Title: SusD homolog (BT_0318) in Bacteroides thetaiotaomicron

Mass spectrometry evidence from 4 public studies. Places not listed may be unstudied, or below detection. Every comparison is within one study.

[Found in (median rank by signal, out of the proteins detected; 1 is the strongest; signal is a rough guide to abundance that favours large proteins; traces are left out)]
cultured cells	rank 660 of 1800 (2 studies, 620 to 700)

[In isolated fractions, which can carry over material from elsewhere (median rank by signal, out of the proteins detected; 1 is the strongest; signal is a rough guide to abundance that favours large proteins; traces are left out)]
cultured cells, outer membrane vesicles	rank 160 of 760 (1 study)

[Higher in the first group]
total membrane fraction of Bacteroides thetaiotaomicron VPI-5482 cultured anaerobically in rich medium | bamH deletion vs wild type | 3.4-fold (n=3)

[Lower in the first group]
outer membrane vesicles from cultures of Bacteroides thetaiotaomicron VPI-5482 | glucose-6-phosphate dehydrogenase (BT1221) deletion vs wild type | 7.4-fold (n=5)
whole cells of Bacteroides thetaiotaomicron VPI-5482 | BT1221 (G6PDH) deletion vs wild type | 10-fold (n=6)
whole cells of Bacteroides thetaiotaomicron VPI-5482 | ppGpp0 in rokA deletion vs rokA deletion alone | 2.1-fold (n=5)
whole cells of Bacteroides thetaiotaomicron VPI-5482 | rokA deletion in ppGpp0 background vs ppGpp0 alone | 2.2-fold (n=6)